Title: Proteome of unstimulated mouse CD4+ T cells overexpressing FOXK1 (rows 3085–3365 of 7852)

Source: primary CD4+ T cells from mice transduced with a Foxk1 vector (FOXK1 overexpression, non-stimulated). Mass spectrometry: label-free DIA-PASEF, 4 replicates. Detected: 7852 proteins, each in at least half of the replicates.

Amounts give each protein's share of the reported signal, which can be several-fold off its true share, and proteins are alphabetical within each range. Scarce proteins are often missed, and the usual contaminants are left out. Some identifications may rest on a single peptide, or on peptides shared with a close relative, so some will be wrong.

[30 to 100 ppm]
8030462N17Rik – RIKEN cDNA 8030462N17 gene
A430005L14Rik – RIKEN cDNA A430005L14 gene
Aamdc – Mth938 domain-containing protein
Abi3 – ABI gene family member 3
Acad10 – Acyl-CoA dehydrogenase family member 10
Acot8 – Acyl-coenzyme A thioesterase 8
Adpgk – ADP-dependent glucokinase
Aff3 – AF4/FMR2 family member 3
Akna – Microtubule organization protein AKNA
Akr7a2 – Aflatoxin B1 aldehyde reductase member 2
Amfr – E3 ubiquitin-protein ligase AMFR
Anapc5 – Anaphase-promoting complex subunit 5
Ankrd17 – Ankyrin repeat domain-containing protein 17
Ap3m1 – AP-3 complex subunit mu-1
Arhgap27 – Rho GTPase-activating protein 27
Armc10 – Armadillo repeat-containing protein 10
Armc6 – Armadillo repeat-containing protein 6
Armt1 – Damage-control phosphatase ARMT1
Asb6 – Ankyrin repeat and SOCS box protein 6
Atg2b – Autophagy-related protein 2 homolog B
Atm – Serine-protein kinase ATM
Atp2b4 – Plasma membrane calcium-transporting ATPase 4
Babam2 – BRISC and BRCA1-A complex member 2
Bacc1 – BPTF-associated chromatin complex component 1
Bckdk – Branched-chain alpha-ketoacid dehydrogenase kinase
Bcl10 – B-cell lymphoma/leukemia 10
Bod1l – Biorientation of chromosomes in cell division protein 1-like 1
Brd3 – Bromodomain-containing protein 3
Btf3l4 – Transcription factor BTF3 homolog 4
Bud23 – 18S rRNA (guanine-N(7))-methyltransferase
Carm1 – Histone-arginine methyltransferase CARM1
Carmil2 – Capping protein regulator and myosin 1 linker 2
Cd2ap – CD2-associated protein
Cdc27 – Cell division cycle protein 27 homolog
Cdc42se1 – CDC42 small effector protein 1
Cdc45 – Cell division control protein 45 homolog
Cdk5 – Cyclin-dependent kinase 5
Cdkn2aip – CDKN2A-interacting protein
Cenpv – Centromere protein V
Cep170 – Centrosomal protein of 170 kDa
Cep43 – Centrosomal protein 43
Chmp2b – Charged multivesicular body protein 2b
Ckap2 – Cytoskeleton-associated protein 2
Clybl – Citramalyl-CoA lyase, mitochondrial
Cnpy4 – Protein canopy homolog 4
Coa3 – Cytochrome c oxidase assembly factor 3 homolog, mitochondrial
Comtd1 – Catechol O-methyltransferase domain-containing protein 1
Coq9 – Ubiquinone biosynthesis protein COQ9, mitochondrial
Crmp1 – Dihydropyrimidinase-related protein 1
Cryzl1 – Quinone oxidoreductase-like protein 1
Csnk1g1 – Casein kinase I isoform gamma-1
Cxcr3 – C-X-C chemokine receptor type 3
Cxxc1 – CXXC-type zinc finger protein 1
Cyp20a1 – Cytochrome P450 20A1
Cyth1 – Cytohesin 1
D8Ertd738e – Leydig cell tumor 10 kDa protein homolog
Dars2 – Aspartate--tRNA ligase, mitochondrial
Dcakd – Dephospho-CoA kinase domain-containing protein
Dctn4 – Dynactin subunit 4
Dcun1d5 – DCN1-like protein 5
Dda1 – DET1- and DDB1-associated protein 1
Dennd2d – DENN/MADD domain containing 2D
Dguok – Deoxyguanosine kinase, mitochondrial
Dhx16 – RNA helicase
Dhx38 – RNA helicase
Dhx8 – ATP-dependent RNA helicase DHX8
Dlgap4 – Disks large-associated protein 4
Dlgap5 – DLG associated protein 5
Dnajc10 – DnaJ homolog subfamily C member 10
Dnajc5 – DnaJ homolog subfamily C member 5
Ech1 – Delta(3,5)-Delta(2,4)-dienoyl-CoA isomerase, mitochondrial
Eef1akmt2 – EEF1A lysine methyltransferase 2
Ehd1 – EH domain-containing protein 1
Elp2 – Elongator complex protein 2
Elp4 – Elongator complex protein 4
Ensa – Alpha-endosulfine
Ep300 – Histone acetyltransferase p300
Ercc6l – DNA excision repair protein ERCC-6-like
Ergic3 – Endoplasmic reticulum-Golgi intermediate compartment protein 3
Ermp1 – Endoplasmic reticulum metallopeptidase 1
Exoc1 – Exocyst complex component 1
F5 – Coagulation factor V
Fanci – Fanconi anemia group I protein homolog
Fcf1 – rRNA-processing protein FCF1 homolog
Fkbp15 – FK506-binding protein 15
Flnc – Filamin-C
Flot2 – Flotillin-2
Fnbp4 – Formin-binding protein 4
Fnta – Protein farnesyltransferase/geranylgeranyltransferase type-1 subunit alpha
Foxo1 – Forkhead box protein O1
Fryl – FRY like transcription coactivator
Fto – Alpha-ketoglutarate-dependent dioxygenase FTO
Fxr2 – FMR1 autosomal homolog 2
Gabpb2 – GA-binding protein subunit beta-2
Galns – N-acetylgalactosamine-6-sulfatase
Gbe1 – 1,4-alpha-glucan-branching enzyme
Gemin4 – Gem (Nuclear organelle) associated protein 4
Gins4 – DNA replication complex GINS protein SLD5
Gng12 – Guanine nucleotide-binding protein G(I)/G(S)/G(O) subunit gamma-12
Gnpnat1 – Glucosamine 6-phosphate N-acetyltransferase
Gpalpp1 – GPALPP motifs-containing protein 1
Gphn – Gephyrin
Gtf2e1 – General transcription factor IIE subunit 1
Hdac6 – Protein deacetylase HDAC6
Hddc2 – 5'-deoxynucleotidase HDDC2
Hdhd5 – Haloacid dehalogenase-like hydrolase domain-containing 5
Hectd1 – E3 ubiquitin-protein ligase
Helz – Probable helicase with zinc finger domain
Hsdl2 – Hydroxysteroid dehydrogenase-like protein 2
Insrr – Insulin receptor-related protein
IntS13 – Integrator complex subunit 13
Ints6 – Integrator complex subunit 6
Ints9 – Integrator complex subunit 9
Itsn2 – Intersectin 2
Kat6a – Histone acetyltransferase KAT6A
Kat7 – Histone acetyltransferase KAT7
Kcmf1 – E3 ubiquitin-protein ligase KCMF1
Keap1 – Kelch-like ECH-associated protein 1
Kmt2b – Histone-lysine N-methyltransferase 2B
Knstrn – Small kinetochore-associated protein
Kpna1 – Importin subunit alpha-5
Larp4 – La-related protein 4
Lum – Lumican
Maip1 – m-AAA protease-interacting protein 1, mitochondrial
Map4k4 – Mitogen-activated protein kinase kinase kinase kinase 4
Mecr – Enoyl-[acyl-carrier-protein] reductase, mitochondrial
Med16 – Mediator of RNA polymerase II transcription subunit 16
Med8 – Mediator of RNA polymerase II transcription subunit 8
Mettl1 – tRNA (guanine-N(7)-)-methyltransferase
Mettl16 – RNA N(6)-adenosine-methyltransferase METTL16
Mff – Mitochondrial fission factor
Mgat1 – Alpha-1,3-mannosyl-glycoprotein 2-beta-N-acetylglucosaminyltransferase
Mgmt – Methylated-DNA--protein-cysteine methyltransferase
Mien1 – Migration and invasion enhancer 1
Mif4gd – MIF4G domain-containing protein
Mix23 – Protein MIX23
Mmgt1 – ER membrane protein complex subunit 5
Mms19 – MMS19 nucleotide excision repair protein homolog
Morf4l2 – Mortality factor 4-like protein 2
Mpc1 – Mitochondrial pyruvate carrier 1
Mphosph6 – M-phase phosphoprotein 6
Mrpl1 – Large ribosomal subunit protein uL1m
Mrpl13 – Large ribosomal subunit protein uL13m
Mrpl2 – Large ribosomal subunit protein uL2m
Mrpl24 – Large ribosomal subunit protein uL24m
Mrpl28 – Large ribosomal subunit protein bL28m
Mrpl3 – Large ribosomal subunit protein uL3m
Mrpl44 – Large ribosomal subunit protein mL44
Mrpl47 – Large ribosomal subunit protein uL29m
Mta3 – Metastasis-associated protein MTA3
Mtch1 – Mitochondrial carrier homolog 1
Mtor – Serine/threonine-protein kinase mTOR
Mvp – Major vault protein
Naa30 – N-alpha-acetyltransferase 30
Napg – Gamma-soluble NSF attachment protein
Ncald – Neurocalcin-delta
Ndrg3 – Protein NDRG3
Nelfa – Negative elongation factor A
Nemp1 – Nuclear envelope integral membrane protein 1
Nfatc2ip – NFATC2-interacting protein
Nfs1 – Cysteine desulfurase
Nme3 – Nucleoside diphosphate kinase 3
Nmt2 – Glycylpeptide N-tetradecanoyltransferase 2
Npc1 – NPC intracellular cholesterol transporter 1
Nr2c2 – Nuclear receptor subfamily 2 group C member 2
Nsd2 – Histone-lysine N-methyltransferase NSD2
Nsmce3 – Non-structural maintenance of chromosomes element 3 homolog
Nudcd3 – NudC domain-containing protein 3
Opa1 – Dynamin-like GTPase OPA1, mitochondrial
Orc6 – Origin recognition complex, subunit 6
Oxsm – 3-oxoacyl-[acyl-carrier-protein] synthase, mitochondrial
Pcca – Propionyl-CoA carboxylase alpha chain, mitochondrial
Pccb – Propionyl-CoA carboxylase beta chain, mitochondrial
Pdpk1 – 3-phosphoinositide-dependent protein kinase 1
Pdxk – Pyridoxal kinase
Pfdn1 – Prefoldin subunit 1
Pfdn5 – Prefoldin subunit 5
Pfkfb3 – 6-phosphofructo-2-kinase/fructose-2,6-biphosphatase 3
Pggt1b – Geranylgeranyl transferase type-1 subunit beta
Phka2 – Phosphorylase b kinase regulatory subunit alpha, liver isoform
Pi4ka – Phosphatidylinositol 4-kinase alpha
Pigt – GPI-anchor transamidase component PIGT
Pip4k2b – Phosphatidylinositol 5-phosphate 4-kinase type-2 beta
Pitpnc1 – Cytoplasmic phosphatidylinositol transfer protein 1
Polr1g – DNA-directed RNA polymerase I subunit RPA34
Praf2 – PRA1 family protein 2
Prkab1 – 5'-AMP-activated protein kinase subunit beta-1
Prkcb – Protein kinase C beta type
Prkch – Protein kinase C eta type
Prkrip1 – PRKR-interacting protein 1
Prrc2a – Protein PRRC2A
Psap – Prosaposin
Psmb5 – Proteasome subunit beta type-5
Ptpn12 – Tyrosine-protein phosphatase non-receptor type 12
Pts – 6-pyruvoyl tetrahydrobiopterin synthase
Q3TQI7 – Splicing factor C9orf78 homolog
Qrich1 – Transcriptional regulator QRICH1
Rab4b – Ras-related protein Rab-4B
Rabep2 – Rab GTPase-binding effector protein 2
Ranbp10 – Ran-binding protein 10
Rasa3 – Ras GTPase-activating protein 3
Rbbp6 – E3 ubiquitin-protein ligase RBBP6
Rbl1 – Retinoblastoma-like protein 1
Rbm34 – RNA-binding protein 34
Rbmx2 – RNA-binding motif protein, X-linked 2
Rftn1 – Raftlin
Rhof – Rho-related GTP-binding protein RhoF
Rif1 – Telomere-associated protein RIF1
Rnf126 – E3 ubiquitin-protein ligase RNF126
Rngtt – mRNA-capping enzyme
Rpf1 – Ribosome production factor 1
Rpl3l – Large ribosomal subunit protein uL3-like
Rrp8 – Ribosomal RNA-processing protein 8
Rsrc2 – Arginine/serine-rich coiled-coil 2
S100a10 – Protein S100-A10
Sap130 – Histone deacetylase complex subunit SAP130
Scyl2 – SCY1-like protein 2
Sdcbp – Syntenin-1
Sfswap – Splicing factor, suppressor of white-apricot homolog
Sfxn3 – Sideroflexin-3
Sigirr – Single Ig IL-1-related receptor
Skic2 – Superkiller complex protein 2
Slbp – Histone RNA hairpin-binding protein
Slc25a10 – Mitochondrial dicarboxylate carrier
Slc35c1 – Putative multispan transmembrane protein
Slc4a1ap – Solute carrier family 4 (anion exchanger), member 1, adaptor protein
Slc4a7 – Anion exchange protein
Smc5 – Structural maintenance of chromosomes protein 5
Smc6 – Structural maintenance of chromosomes protein 6
Smg1 – Serine/threonine-protein kinase SMG1
Snap23 – Synaptosomal-associated protein 23
Snx27 – Sorting nexin-27
Spout1 – 28S rRNA (uridine-N(3))-methyltransferase
Spp2 – Secreted phosphoprotein 24
Srgap2 – SLIT-ROBO Rho GTPase-activating protein 2
Ssbp2 – Single-stranded DNA-binding protein 2
Stim2 – Stromal interaction molecule 2
Stx7 – Syntaxin-7
Sun1 – SUN domain-containing protein 1
Tarbp1 – tRNA (guanosine(18)-2'-O)-methyltransferase TARBP1
Tbc1d1 – TBC1 domain family member 1
Tbc1d17 – TBC1 domain family member 17
Tbcc – Tubulin-specific chaperone C
Tbl1x – F-box-like/WD repeat-containing protein TBL1X
Timeless – Protein timeless homolog
Timm23 – Translocase of inner mitochondrial membrane 23
Tlk2 – Serine/threonine-protein kinase tousled-like 2
Tmem165 – Putative divalent cation/proton antiporter TMEM165
Tmlhe – Trimethyllysine dioxygenase, mitochondrial
Tomm22 – Mitochondrial import receptor subunit TOM22 homolog
Topbp1 – DNA topoisomerase 2-binding protein 1
Tox4 – TOX high mobility group box family member 4
Tpp1 – Tripeptidyl-peptidase 1
Trappc6b – Trafficking protein particle complex subunit 6B
Trim25 – E3 ubiquitin/ISG15 ligase TRIM25
Trim33 – E3 ubiquitin-protein ligase TRIM33
Trmt6 – tRNA (adenine(58)-N(1))-methyltransferase non-catalytic subunit TRM6
Tsg101 – Tumor susceptibility gene 101 protein
Ttc38 – Tetratricopeptide repeat protein 38
Txnl4a – Thioredoxin-like protein 4A
Tyk2 – Non-receptor tyrosine-protein kinase TYK2
Uba7 – Ubiquitin-like modifier-activating enzyme 7
Ube2e1 – Ubiquitin-conjugating enzyme E2 E1
Ube4b – Ubiquitin conjugation factor E4 B
Ubr5 – E3 ubiquitin-protein ligase UBR5
Uck2 – Uridine-cytidine kinase 2
Urb1 – Nucleolar pre-ribosomal-associated protein 1
Usp4 – Ubiquitin carboxyl-terminal hydrolase 4
Utp25 – U3 small nucleolar RNA-associated protein 25 homolog
Vamp4 – Vesicle-associated membrane protein 4
Vamp7 – Vesicle-associated membrane protein 7
Vrk3 – Serine/threonine-protein kinase VRK3
Wdr24 – GATOR2 complex protein WDR24
Wiz – Widely-interspaced zinc finger motifs
Xrn1 – 5'-3' exoribonuclease 1
Zc3h12d – Zinc finger CCCH type containing 12D
Znf148 – Zinc finger protein 148
Znf593 – Zinc finger protein 593
Znf654 – Zinc finger protein 654
Znrd2 – Protein ZNRD2
Zw10 – Centromere/kinetochore protein zw10 homolog